# mapre1 Microtubule-associated protein RP/EB family member 1, Xenopus tropicalis

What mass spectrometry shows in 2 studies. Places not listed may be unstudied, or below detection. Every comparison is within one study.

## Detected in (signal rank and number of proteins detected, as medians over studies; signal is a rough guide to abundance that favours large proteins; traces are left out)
  embryo [#260 of 1900 (1 study)]
  toe tip with claw [#700 of 2100 (1 study)]
  toe tip [#910 of 2300 (1 study)]
  back skin [#1000 of 2100 (1 study)]

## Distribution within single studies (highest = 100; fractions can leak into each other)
  toe tip with claw 100, toe tip 54, back skin 40

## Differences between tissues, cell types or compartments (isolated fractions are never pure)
  clawed inner toe tips vs back skin [Xenopus tropicalis]: 2.5-fold higher (n=3)